## Bos taurus PREP (Prolyl endopeptidase)

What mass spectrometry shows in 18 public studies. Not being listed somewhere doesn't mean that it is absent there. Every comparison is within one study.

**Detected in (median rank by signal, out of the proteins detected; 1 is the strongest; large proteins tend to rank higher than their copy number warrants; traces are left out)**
- rumen wall [rank 160 of 560 (1 study)]
- liver [rank 200 of 720 (1 study)]
- skeletal muscle [rank 230 of 940 (1 study)]
- rumen epithelium [rank 600 of 3000 (1 study)]
- MDBK cells (Bos taurus with Caprine alphaherpesvirus 1) [rank 640 of 3100 (1 study)]
- granulosa cells [rank 740 of 4100 (1 study)]
- MDBK cells [rank 680 of 3100 (1 study)]
- submandibular gland [rank 720 of 3100 (1 study)]
- kidney [rank 1000 of 5200 (1 study)]
- longissimus thoracis muscle [rank 410 of 600 (1 study)]
- arcuate nucleus [rank 1100 of 4300 (1 study)]
- corpus luteum [rank 780 of 1700 (1 study)]
- testis [rank 1400 of 4400 (1 study)]
- anterior pituitary [rank 1500 of 3800 (1 study)]
- blastocyst [rank 1200 of 2300 (1 study)]
- myoblasts [rank 1900 of 4800 (1 study)]
- cumulus cells [rank 1400 of 2100 (1 study)]

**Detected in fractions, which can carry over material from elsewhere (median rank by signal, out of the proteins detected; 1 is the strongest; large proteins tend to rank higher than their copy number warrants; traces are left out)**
- lens cortex, soluble fraction [rank 62 of 710 (1 study)]
- uterine fluid, extracellular vesicles [rank 320 of 2100 (1 study)]

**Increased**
- small extracellular vesicles isolated by ultracentrifugation from foetal bovine serum | heat inactivation after EV depletion vs no heat inactivation | 1.8x (n=3)